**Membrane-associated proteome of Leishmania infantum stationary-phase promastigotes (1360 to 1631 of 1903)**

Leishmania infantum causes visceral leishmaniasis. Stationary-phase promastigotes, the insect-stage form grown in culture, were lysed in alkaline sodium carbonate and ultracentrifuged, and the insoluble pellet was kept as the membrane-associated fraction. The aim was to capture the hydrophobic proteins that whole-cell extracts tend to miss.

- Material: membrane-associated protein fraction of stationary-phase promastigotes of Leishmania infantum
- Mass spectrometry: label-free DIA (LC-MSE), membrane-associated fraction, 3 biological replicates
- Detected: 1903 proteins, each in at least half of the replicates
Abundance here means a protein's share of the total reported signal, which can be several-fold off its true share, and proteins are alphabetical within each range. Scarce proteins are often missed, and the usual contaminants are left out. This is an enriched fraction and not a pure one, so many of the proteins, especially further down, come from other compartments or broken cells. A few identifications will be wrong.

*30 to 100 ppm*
Gene name	Protein id	Description
LinJ.01.0510	LinJ.01.0510:mRNA-p1	long-chain-fatty-acid-CoA ligase, putative
LinJ.02.0680	LinJ.02.0680:mRNA-p1	ATP-dependent Clp protease subunit, heat shock protein 78 (HSP78), putative
LinJ.05.0890	LinJ.05.0890:mRNA-p1	CPSF A subunit region, putative
LinJ.06.0120	LinJ.06.0120:mRNA-p1	cyclophilin 2
LinJ.06.0980	LinJ.06.0980:mRNA-p1	glucosamine-fructose-6-phosphate aminotransferase, putative
LinJ.07.0360	LinJ.07.0360:mRNA-p1	phosphatidylglycerolphosphate synthase, mitochondrial, putative
LinJ.09.1280	LinJ.09.1280:mRNA-p1	AAA family ATPase, putative
LinJ.09.1630	LinJ.09.1630:mRNA-p1	hypothetical protein, conserved
LinJ.10.0530	LinJ.10.0530:mRNA-p1	metallo-peptidase, Clan MA(M), Family M8
LinJ.10.0560	LinJ.10.0560:mRNA-p1	glycerol-3-phosphate dehydrogenase
LinJ.10.1220	LinJ.10.1220:mRNA-p1	hypothetical protein, conserved
LinJ.11.0260	LinJ.11.0260:mRNA-p1	hypothetical protein, conserved
LinJ.12.0490	LinJ.12.0490:mRNA-p1	glucose-6-phosphate isomerase
LinJ.13.0080	LinJ.13.0080:mRNA-p1	mitochondrial DNA polymerase I protein B, putative
LinJ.13.0290	LinJ.13.0290:mRNA-p1	Flagellar radial spoke protein 4/6
LinJ.14.1130	LinJ.14.1130:mRNA-p1	dynein heavy chain, putative
LinJ.14.1140	LinJ.14.1140:mRNA-p1	protein kinase, putative
LinJ.14.1300	LinJ.14.1300:mRNA-p1	hypothetical protein, conserved
LinJ.15.1310	LinJ.15.1310:mRNA-p1	mitochondrial DNA topoisomerase II
LinJ.16.0120	LinJ.16.0120:mRNA-p1	Phosphotransferase enzyme family, putative
LinJ.16.0590	LinJ.16.0590:mRNA-p1	carbamoyl-phosphate synthase, putative
LinJ.16.0760	LinJ.16.0760:mRNA-p1	transaldolase, putative
LinJ.16.1050	LinJ.16.1050:mRNA-p1	Protein of unknown function (DUF3184), putative
LinJ.16.1060	LinJ.16.1060:mRNA-p1	Protein of unknown function (DUF3184), putative
LinJ.17.1080	LinJ.17.1080:mRNA-p1	Mak10 subunit, NatC N(alpha)-terminal acetyltransferase, putative
LinJ.17.1120	LinJ.17.1120:mRNA-p1	glycosyltransferase (GlcNAc), putative
LinJ.18.0820	LinJ.18.0820:mRNA-p1	hypothetical protein, conserved
LinJ.18.1220	LinJ.18.1220:mRNA-p1	prolyl-tRNA synthetase, putative
LinJ.18.1360	LinJ.18.1360:mRNA-p1	pyruvate dehydrogenase E1 component alpha subunit, putative
LinJ.19.0250	LinJ.19.0250:mRNA-p1	C-terminal motor kinesin, putative
LinJ.19.1570	LinJ.19.1570:mRNA-p1	choline/Carnitine o-acyltransferase-like protein
LinJ.20.0820	LinJ.20.0820:mRNA-p1	vesicular-fusion protein nsf, putative
LinJ.21.0240	LinJ.21.0240:mRNA-p1	CHAT domain containing protein, putative
LinJ.21.0400	LinJ.21.0400:mRNA-p1	mitochondrial processing peptidase alpha subunit, putative
LinJ.21.1190	LinJ.21.1190:mRNA-p1	Programmed cell death protein 2, C-terminal putative domain containing protein, putative
LinJ.21.1830	LinJ.21.1830:mRNA-p1	hypothetical protein, conserved
LinJ.21.2090	LinJ.21.2090:mRNA-p1	60S ribosomal protein L32
LinJ.22.0600	LinJ.22.0600:mRNA-p1	NADH-cytochrome b5 reductase, putative
LinJ.22.1180	LinJ.22.1180:mRNA-p1	hypothetical protein, conserved (fragment)
LinJ.22.1390	LinJ.22.1390:mRNA-p1	alanyl-tRNA synthetase, putative
LinJ.23.0240	LinJ.23.0240:mRNA-p1	ATP-binding cassette protein subfamily C, member 2, putative
LinJ.23.0580	LinJ.23.0580:mRNA-p1	acetyl-CoA synthetase, putative
LinJ.23.0720	LinJ.23.0720:mRNA-p1	kinesin-C
LinJ.24.2060	LinJ.24.2060:mRNA-p1	STOP axonemal protein, putative
LinJ.25.0170	LinJ.25.0170:mRNA-p1	cleavage and polyadenylation specificity factor, putative
LinJ.25.1010	LinJ.25.1010:mRNA-p1	dynein heavy chain, putative
LinJ.25.1160	LinJ.25.1160:mRNA-p1	aldehyde dehydrogenase, mitochondrial precursor
LinJ.25.2140	LinJ.25.2140:mRNA-p1	Stage II sporulation protein E (SpoIIE), putative
LinJ.25.2300	LinJ.25.2300:mRNA-p1	parkin co-regulated protein, putative
LinJ.26.1180	LinJ.26.1180:mRNA-p1	DnaJ domain containing protein, putative
LinJ.26.1220	LinJ.26.1220:mRNA-p1	heat shock protein 70-related protein
LinJ.27.0830	LinJ.27.0830:mRNA-p1	ATP-binding cassette protein subfamily A, member 8, putative
LinJ.27.1940	LinJ.27.1940:mRNA-p1	D-lactate dehydrogenase-like protein
LinJ.27.2350	LinJ.27.2350:mRNA-p1	heat shock protein DNAJ, putative
LinJ.27.2530	LinJ.27.2530.1-p1	radial spoke protein 3, putative
LinJ.28.1850	LinJ.28.1850:mRNA-p1	proteasome regulatory non-ATP-ase subunit 2, putative
LinJ.28.2700	LinJ.28.2700:mRNA-p1	acyl-CoA dehydrogenase, putative
LinJ.28.3110	LinJ.28.3110:mRNA-p1	dynein heavy chain, putative
LinJ.29.0020	LinJ.29.0020:mRNA-p1	transcription factor-like protein
LinJ.29.1330	LinJ.29.1330:mRNA-p1	Hsp70 protein/TPR repeat, putative
LinJ.29.1360	LinJ.29.1360:mRNA-p1	atp-dependent chaperone
LinJ.29.2740	LinJ.29.2740:mRNA-p1	Present in the outer mitochondrial membrane proteome 24
LinJ.30.0490	LinJ.30.0490:mRNA-p1	bystin, putative
LinJ.30.2990	LinJ.30.2990:mRNA-p1	glyceraldehyde 3-phosphate dehydrogenase, glycosomal
LinJ.30.3700	LinJ.30.3700:mRNA-p1	Component of motile flagella protein 46
LinJ.31.0780	LinJ.31.0780:mRNA-p1	hypothetical protein, unknown function
LinJ.31.1660	LinJ.31.1660:mRNA-p1	3-ketoacyl-CoA thiolase-like protein, putative
LinJ.31.2340	LinJ.31.2340:mRNA-p1	hypothetical protein, conserved
LinJ.32.0280	LinJ.32.0280:mRNA-p1	hypothetical protein, conserved
LinJ.32.2350	LinJ.32.2350:mRNA-p1	U5 small nuclear ribonucleoprotein component, putative
LinJ.32.2820	LinJ.32.2820:mRNA-p1	hypothetical protein, conserved
LinJ.32.3680	LinJ.32.3680:mRNA-p1	hypothetical protein, conserved
LinJ.33.2590	LinJ.33.2590:mRNA-p1	Flagellum attachment zone protein 12
LinJ.33.3230	LinJ.33.3230:mRNA-p1	Flagellar Member 8
LinJ.33.3360	LinJ.33.3360:mRNA-p1	beta prime cop protein, putative
LinJ.34.0580	LinJ.34.0580:mRNA-p1	hypothetical protein, conserved
LinJ.35.0030	LinJ.35.0030:mRNA-p1	pyruvate kinase
LinJ.35.0990	LinJ.35.0990:mRNA-p1	aldose 1-epimerase, putative
LinJ.35.3070	LinJ.35.3070:mRNA-p1	phospholipase A1, putative
LinJ.35.4420	LinJ.35.4420:mRNA-p1	PGAP1-like protein, putative
LinJ.35.5360	LinJ.35.5360:mRNA-p1	polyadenylate-binding protein 1
LinJ.36.4380	LinJ.36.4380:mRNA-p1	oxidoreductase, putative
LinJ.36.7300	LinJ.36.7300:mRNA-p1	hypothetical protein, conserved
LinJ.36.7320	LinJ.36.7320:mRNA-p1	eukaryotic translation initiation factor 3 subunit c
LmxM.01.0140	LmxM.01.0140.1-p1	hypothetical protein
LmxM.01.0650	LmxM.01.0650.1-p1	mitochondrial-processing peptidase subunit beta, putative
LmxM.02.0160	LmxM.02.0160.1-p1	hypothetical protein
LmxM.02.0560	LmxM.02.0560.1-p1	hypothetical protein, unknown function
LmxM.02.0650	LmxM.02.0650.1-p1	hypothetical protein, conserved
LmxM.03.0380	LmxM.03.0380.1-p1	GPR1/FUN34/yaaH family, putative
LmxM.04.0810	LmxM.04.0810.1-p1	Pescadillo N-terminus/BRCA1 C Terminus (BRCT) domain containing protein, putative
LmxM.04.1130	LmxM.04.1130.1-p1	cytochrome c oxidase assembly factor, putative
LmxM.05.0750	LmxM.05.0750.1-p1	Flavodoxin/Radical SAM superfamily/Wyosine base formation, putative
LmxM.05.0780	LmxM.05.0780.1-p1	hypothetical protein, conserved
LmxM.05.0860	LmxM.05.0860.1-p1	hypothetical protein, conserved
LmxM.05.1190	LmxM.05.1190.1-p1	hypothetical protein, conserved
LmxM.06.0270	LmxM.06.0270.1-p1	hypothetical protein, conserved
LmxM.07.0570	LmxM.07.0570.1-p1	hypothetical protein, conserved
LmxM.07.0930	LmxM.07.0930.1-p1	hypothetical protein, conserved
LmxM.07.1010	LmxM.07.1010.1-p1	Domain of unknown function DUF59, putative
LmxM.07.1110	LmxM.07.1110.1-p1	hypothetical protein, conserved
LmxM.08.0230	LmxM.08.0230.1-p1	ABC1 family, putative
LmxM.08.0560	LmxM.08.0560.1-p1	hypothetical protein, conserved
LmxM.08_29.0380	LmxM.08_29.0380.1-p1	Domain of unknown function (DUF3451), putative
LmxM.08_29.0780	LmxM.08_29.0780.1-p1	U-box domain protein, putative
LmxM.08_29.0870	LmxM.08_29.0870.1-p1	hypothetical protein, conserved
LmxM.08_29.1310	LmxM.08_29.1310.1-p1	carnitine/choline acetyltransferase, putative
LmxM.08_29.1540	LmxM.08_29.1540.1-p1	hypothetical protein, conserved
LmxM.08_29.1860	LmxM.08_29.1860.1-p1	hypothetical protein, conserved
LmxM.08_29.1980	LmxM.08_29.1980.1-p1	hypothetical protein, conserved
LmxM.08_29.2210	LmxM.08_29.2210.1-p1	leucine-rich repeat-containing protein
LmxM.08_29.2240	LmxM.08_29.2240.1-p1	Aminopeptidase M1, putative
LmxM.08_29.2310	LmxM.08_29.2310.1-p1	enoyl-CoA hydratase/isomerase-like protein
LmxM.09.0230	LmxM.09.0230.1-p1	ATP-dependent protease ATPase subunit HslU2
LmxM.09.1140	LmxM.09.1140.1-p1	hypothetical protein, conserved
LmxM.10.0380	LmxM.10.0380.1-p1	hypothetical protein
LmxM.10.0620	LmxM.10.0620.1-p1	FLA1-binding protein
LmxM.10.0820	LmxM.10.0820.1-p1	hypothetical protein, conserved
LmxM.10.0960	LmxM.10.0960.1-p1	hypothetical protein, conserved
LmxM.10.1280	LmxM.10.1280.1-p1	Protein of unknown function (DUF1861), putative
LmxM.11.0490	LmxM.11.0490.1-p1	tetratricopeptide repeat (TPR) protein
LmxM.11.0800	LmxM.11.0800.1-p1	hypothetical protein, conserved
LmxM.11.0870	LmxM.11.0870.1-p1	kinesin, putative
LmxM.11.1080	LmxM.11.1080.1-p1	zinc finger domain protein, putative
LmxM.12.1130	LmxM.12.1130.1-p1	NADH:flavin oxidoreductase/NADH oxidase, putative
LmxM.13.0110	LmxM.13.0110.1-p1	SURF1 family, putative
LmxM.13.0260	LmxM.13.0260.1-p1	N-acetyltransferase subunit ARD1, putative
LmxM.13.0540	LmxM.13.0540.1-p1	hypothetical protein, conserved
LmxM.13.1130	LmxM.13.1130.1-p1	Uncharacterised ACR, YagE family COG1723, putative
LmxM.13.1150	LmxM.13.1150.1-p1	hypothetical protein, conserved
LmxM.13.1620	LmxM.13.1620.1-p1	squalene monooxygenase-like protein
LmxM.14.0260	LmxM.14.0260.1-p1	von Willebrand factor type A domain containing protein, putative
LmxM.14.0410	LmxM.14.0410.1-p1	Protein of unknown function (DUF1253), putative
LmxM.14.0440	LmxM.14.0440.1-p1	pyridine nucleotide-disulphide oxidoreductase, putative
LmxM.14.1370	LmxM.14.1370.1-p1	tyrosyl-tRNA synthetase, putative
LmxM.15.0240	LmxM.15.0240.1-p1	sterol carrier protein, putative
LmxM.15.0390	LmxM.15.0390.1-p1	cytoplasmic l-asparaginase i-like protein
LmxM.15.0690	LmxM.15.0690.1-p1	hypothetical protein, conserved
LmxM.15.1330	LmxM.15.1330.1-p1	actin-like protein, putative
LmxM.16.0520	LmxM.16.0520.1-p1	hypothetical protein, conserved
LmxM.16.0810	LmxM.16.0810.1-p1	hypothetical protein, conserved
LmxM.16.0890	LmxM.16.0890.1-p1	Nucleolar protein,Nop52, putative
LmxM.16.0900	LmxM.16.0900.1-p1	hypothetical protein, conserved
LmxM.16.0980	LmxM.16.0980.1-p1	hypothetical protein, conserved
LmxM.16.1380	LmxM.16.1380.1-p1	small GTPase, putative
LmxM.16.1410	LmxM.16.1410.1-p1	hypothetical protein, conserved
LmxM.17.0190	LmxM.17.0190.1-p1	receptor-type adenylate cyclase, putative
LmxM.17.0191	LmxM.17.0191.1-p1	receptor-type adenylate cyclase a
LmxM.17.0380	LmxM.17.0380.1-p1	Qa-SNARE protein, putative
LmxM.17.1330	LmxM.17.1330.1-p1	hypothetical protein, conserved
LmxM.18.0020	LmxM.18.0020.1-p1	diphosphomevalonate decarboxylase, putative
LmxM.18.0060	LmxM.18.0060.1-p1	hypothetical protein, conserved
LmxM.18.0380	LmxM.18.0380.1-p1	hypothetical protein, conserved
LmxM.18.0610	LmxM.18.0610.1-p1	metallo-peptidase, Clan MA(E), Family M41
LmxM.18.1220	LmxM.18.1220.1-p1	prolyl-tRNA synthetase, putative,bifunctional aminoacyl-tRNA synthetase, putative
LmxM.19.0150	LmxM.19.0150.1-p1	mitogen-activated protein kinase kinase kinase, putative
LmxM.19.0240	LmxM.19.0240.1-p1	hypothetical protein, conserved
LmxM.19.0400	LmxM.19.0400.1-p1	Vesicle-trafficking protein SEC22, putative
LmxM.19.0440	LmxM.19.0440.1-p1	nucleosome assembly protein, putative
LmxM.19.0700	LmxM.19.0700.1-p1	kinesin, putative
LmxM.19.0800	LmxM.19.0800.1-p1	ABC transporter, putative
LmxM.19.1250	LmxM.19.1250.1-p1	peroxisome assembly protein, putative
LmxM.20.0040	LmxM.20.0040.1-p1	hypothetical protein, conserved
LmxM.21.0030	LmxM.21.0030.1-p1	hypothetical protein, conserved
LmxM.21.0390	LmxM.21.0390.1-p1	hypothetical protein, conserved
LmxM.21.0490	LmxM.21.0490.1-p1	DnaJ protein, putative
LmxM.21.0720	LmxM.21.0720.1-p1	hypothetical protein, conserved
LmxM.21.0750	LmxM.21.0750.1-p1	hypothetical protein, conserved
LmxM.21.0760	LmxM.21.0760.1-p1	proteasome regulatory non-ATP-ase subunit 5, putative
LmxM.21.0810	LmxM.21.0810.1-p1	methionyl-tRNA synthetase, putative
LmxM.21.1440	LmxM.21.1440.1-p1	cytochrome b5-like Heme/Steroid binding domain containing protein, putative
LmxM.22.0180	LmxM.22.0180.1-p1	hypothetical protein, conserved
LmxM.22.0210	LmxM.22.0210.1-p1	hypothetical protein, conserved
LmxM.22.0380	LmxM.22.0380.1-p1	Nucleoporin NUP132
LmxM.22.0790	LmxM.22.0790.1-p1	translation initiation factor SUI1, putative
LmxM.22.0860	LmxM.22.0860.1-p1	Protein of unknown function (DUF3184), putative
LmxM.22.0930	LmxM.22.0930.1-p1	mitochondrial chaperone, putative
LmxM.22.1160	LmxM.22.1160.1-p1	hypothetical protein, conserved
LmxM.23.0170	LmxM.23.0170.1-p1	hypothetical protein, conserved
LmxM.23.0210	LmxM.23.0210.1-p1	ATP-binding cassette protein subfamily C, member 1, putative
LmxM.23.1120	LmxM.23.1120.1-p1	hypothetical protein, unknown function
LmxM.23.1630	LmxM.23.1630.1-p1	hypothetical protein, conserved
LmxM.24.0130	LmxM.24.0130.1-p1	WD40/YVTN repeat-like-containing protein
LmxM.24.2160	LmxM.24.2160.1-p1	Glycerophosphoryl diester phosphodiesterase family, putative
LmxM.25.0080	LmxM.25.0080.1-p1	poly(A)-binding protein, putative
LmxM.25.0910	LmxM.25.0910.1-p1	cyclophilin a, putative
LmxM.25.0960	LmxM.25.0960.1-p1	tubulin gamma chain
LmxM.25.1460	LmxM.25.1460.1-p1	cAMP response protein, putative
LmxM.26.0010	LmxM.26.0010.1-p1	brix domain containing-like protein
LmxM.26.0430	LmxM.26.0430.1-p1	nucleotide binding protein-like protein
LmxM.26.0550	LmxM.26.0550.1-p1	galactofuranosyltransferase lpg1-like protein
LmxM.26.0830	LmxM.26.0830.1-p1	aspartate--ammonia ligase, putative
LmxM.26.1120	LmxM.26.1120.1-p1	axonemal dynein light chain, putative
LmxM.26.1490	LmxM.26.1490.1-p1	hypothetical protein, unknown function
LmxM.27.1130	LmxM.27.1130.1-p1	intraflagellar transport protein 88, putative
LmxM.27.1300	LmxM.27.1300.1-p1	KH domain containing protein, putative
LmxM.27.1550	LmxM.27.1550.1-p1	DNA-directed RNA polymerase II-like protein
LmxM.28.0380	LmxM.28.0380.1-p1	saccharopine dehydrogenase, putative
LmxM.28.0470	LmxM.28.0470.1-p1	hypothetical protein, conserved
LmxM.28.1230	LmxM.28.1230.1-p1	SMP-30/Gluconolaconase/LRE-like region, putative
LmxM.28.1240	LmxM.28.1240.1-p1	p450 reductase, putative
LmxM.28.1890	LmxM.28.1890.1-p1	hypothetical protein, conserved
LmxM.28.2070	LmxM.28.2070.1-p1	tRNA threonylcarbamoyl adenosine modification protein, Sua5/YciO/YrdC/YwlC family, putative
LmxM.28.2290	LmxM.28.2290.1-p1	Translation initiation factor eIF-2B subunit epsilon, putative
LmxM.29.0170	LmxM.29.0170.1-p1	Rubisco LSMT substrate-binding, putative
LmxM.29.0180	LmxM.29.0180.1-p1	2-hydroxy-3-oxopropionate reductase, putative
LmxM.29.0430	LmxM.29.0430.1-p1	quiescin sulfhydryl oxidase, putative
LmxM.29.0890	LmxM.29.0890.1-p1	adenosine kinase-like protein
LmxM.29.1205	LmxM.29.1205.1-p1	small nuclear ribonucleoprotein polypeptide e, putative
LmxM.29.2460	LmxM.29.2460.1-p1	heat shock 70-related protein 1, mitochondrial precursor, putative
LmxM.29.3040	LmxM.29.3040.1-p1	eukaryotic translation initiation factor 3 subunit d
LmxM.29.3420	LmxM.29.3420.1-p1	T-complex protein 11, putative
LmxM.30.0390	LmxM.30.0390.1-p1	Calpain-like protein 2
LmxM.30.0540	LmxM.30.0540.1-p1	ATP-binding cassette protein subfamily D, member 2, putative
LmxM.30.1010	LmxM.30.1010.1-p1	hypothetical protein, conserved
LmxM.30.1140	LmxM.30.1140.1-p1	monoglyceride lipase, putative
LmxM.30.2020	LmxM.30.2020.1-p1	succinyl-diaminopimelate desuccinylase-like protein
LmxM.30.2590	LmxM.30.2590.1-p1	TerD domain containing protein, putative
LmxM.30.2960	LmxM.30.2960.1-p1	Repressor of differentiation kinase 2, putative
LmxM.30.3130	LmxM.30.3130.1-p1	methylcrotonoyl-coa carboxylase biotinylated subunitprotein-like protein
LmxM.31.0920	LmxM.31.0920.1-p1	vacuolar proton-ATPase-like protein, putative
LmxM.31.1060	LmxM.31.1060.1-p1	Dynein intermediate chain, axonemal
LmxM.31.1730	LmxM.31.1730.1-p1	coatomer subunit epsilon
LmxM.31.1770	LmxM.31.1770.1-p1	phosphatidylethanolamine-binding protein, putative
LmxM.31.2350	LmxM.31.2350.1-p1	Nucleoporin NUP53a
LmxM.31.2730	LmxM.31.2730.1-p1	hypothetical protein, conserved
LmxM.31.2900	LmxM.31.2900.1-p1	outer dynein arm docking complex, putative
LmxM.32.0140	LmxM.32.0140.1-p1	Ankyrin repeats (3 copies), putative
LmxM.32.0210	LmxM.32.0210.1-p1	hypothetical protein, unknown function
LmxM.32.0650	LmxM.32.0650.1-p1	hypothetical protein, conserved
LmxM.32.0765	LmxM.32.0765.1-p1	hypothetical protein, conserved
LmxM.32.0880	LmxM.32.0880.1-p1	hypothetical protein, conserved
LmxM.32.1620	LmxM.32.1620.1-p1	hypothetical protein, conserved
LmxM.32.1870	LmxM.32.1870.1-p1	nucleolar GTP-binding protein, putative
LmxM.32.2050	LmxM.32.2050.1-p1	hypothetical protein, conserved
LmxM.32.2720	LmxM.32.2720.1-p1	beta-ketoacyl synthase family protein, putative
LmxM.33.0050	LmxM.33.0050.1-p1	Cleft lip and palate transmembrane protein 1 (CLPTM1), putative
LmxM.33.0120	LmxM.33.0120.1-p1	adenylate kinase b, putative
LmxM.33.0490	LmxM.33.0490.1-p1	importin beta-1 subunit, putative
LmxM.33.0550	LmxM.33.0550.1-p1	Cysteine leucine rich protein
LmxM.33.0610	LmxM.33.0610.1-p1	enoyl-
LmxM.33.1030	LmxM.33.1030.1-p1	EF-hand domain pair, putative
LmxM.33.1430	LmxM.33.1430.1-p1	tyrosine phosphatase isoform, putative
LmxM.33.3030	LmxM.33.3030.1-p1	Retinal Maintenance, putative
LmxM.33.3430	LmxM.33.3430.1-p1	cleavage and polyadenylation specificity factor, putative
LmxM.33.3520	LmxM.33.3520.1-p1	peroxisome biosynthesis protein-like protein
LmxM.33.3740	LmxM.33.3740.1-p1	serine palmitoyltransferase-like protein
LmxM.34.0880	LmxM.34.0880.1-p1	hypothetical protein, conserved
LmxM.34.1150	LmxM.34.1150.1-p1	oligosaccharyl transferase-like protein
LmxM.34.2020	LmxM.34.2020.1-p1	hypothetical protein, conserved
LmxM.34.3380	LmxM.34.3380.1-p1	poly A polymerase regulatory subunit, putative
LmxM.34.3400	LmxM.34.3400.1-p1	LEM3 (ligand-effect modulator 3) family / CDC50 family, putative
LmxM.34.3620	LmxM.34.3620.1-p1	iron-sulfur cluster assembly protein, putative
LmxM.34.4470	LmxM.34.4470.1-p1	Co-chaperone protein P23
LmxM.34.4720	LmxM.34.4720.1-p1	glycine cleavage system H protein, putative
LmxM.34.4770	LmxM.34.4770.1-p1	peptidyl-prolyl cis-trans isomerase (cyclophilin- 40), putative
LmxM.34.4970	LmxM.34.4970.1-p1	hypothetical protein, conserved
LmxM.34.5270	LmxM.34.5270.1-p1	WD domain, G-beta repeat, putative
LmxM.36.0570	LmxM.36.0570.1-p1	Elongation factor G1, mitochondrial, putative
LmxM.36.0740	LmxM.36.0740.1-p1	hypothetical protein, conserved
LmxM.36.1000	LmxM.36.1000.1-p1	intraflagellar transport protein 122, putative
LmxM.36.1860	LmxM.36.1860.1-p1	Ribosomal protein S5, C-terminal domain containing protein, putative
LmxM.36.2910	LmxM.36.2910.1-p1	hypothetical protein, conserved
LmxM.36.3410	LmxM.36.3410.1-p1	short chain dehydrogenase-like protein
LmxM.36.4950	LmxM.36.4950.1-p1	2OG-Fe(II) oxygenase superfamily, putative
LmxM.36.5170	LmxM.36.5170.1-p1	vacuolar protein sorting-associated protein-like protein
LmxM.36.5340	LmxM.36.5340.1-p1	hypothetical protein, conserved
LmxM.36.5380	LmxM.36.5380.1-p1	NADH dehydrogenase, putative
LmxM.36.5650	LmxM.36.5650.1-p1	hypothetical protein, conserved
LmxM.36.5910	LmxM.36.5910.1-p1	2,3-diketo-5-methylthio-1-phosphopentane phosphatase, putative
LmxM.36.6490	LmxM.36.6490.1-p1	ubiquitin fusion degradation protein, putative
LmxM.36.6810	LmxM.36.6810.1-p1	Thioesterase superfamily, putative